== Plasmodium falciparum PF3D7_1124700 (GrpE protein homolog) ==

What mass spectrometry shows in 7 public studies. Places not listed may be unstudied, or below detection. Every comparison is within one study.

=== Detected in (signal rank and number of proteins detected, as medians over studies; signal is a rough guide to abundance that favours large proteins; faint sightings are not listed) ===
cultured cells; rank 230 of 3800 (2 studies, 220 to 250)
asexual blood stage (Plasmodium falciparum with Homo sapiens); rank 340 of 5900 (1 study)
gametocytes; rank 390 of 4300 (1 study)
cultured cells (Plasmodium falciparum with Homo sapiens); rank 360 of 2500 (1 study)
stage V gametocytes; rank 620 of 2300 (1 study)

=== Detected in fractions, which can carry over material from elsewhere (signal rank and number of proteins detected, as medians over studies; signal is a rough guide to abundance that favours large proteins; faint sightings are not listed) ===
gametocytes, 35-45% sucrose fraction; rank 460 of 1700 (1 study)

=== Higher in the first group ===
GD1 knockout vs wild type, day 3, in Plasmodium falciparum gametocytes in cultured human red blood cells: 1.6× (n=5)

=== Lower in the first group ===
DPL deletion vs wild type, day 9, in Plasmodium falciparum IGP2 gametocytes in cultured human red blood cells: 1.9× (n=4)

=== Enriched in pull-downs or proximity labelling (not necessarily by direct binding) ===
PfAP2-P-3HA pull-down vs control pull-down, in anti-HA immunoprecipitates from Plasmodium falciparum DiCre clone II3 parasites in human erythrocytes at 16 h post-invasion: 2.8× (n=3)